# Os01g0840100 70 kDa heat shock protein in Oryza sativa

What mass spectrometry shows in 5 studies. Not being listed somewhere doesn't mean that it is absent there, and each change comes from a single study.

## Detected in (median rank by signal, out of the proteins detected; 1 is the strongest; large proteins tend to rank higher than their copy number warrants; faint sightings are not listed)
  seedling  rank 620 of 4200 (1 study)
  seed  rank 1200 of 6000 (1 study)
  shoot (Oryza sativa with Rhizoctonia solani)  rank 1700 of 4300 (1 study)
  leaf  rank 2200 of 7500 (3 studies, 76 to 4500)
  shoot  rank 1800 of 4300 (1 study)

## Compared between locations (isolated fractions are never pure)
  Oryza sativa; seed vs leaf: 2.3-fold higher (n=3)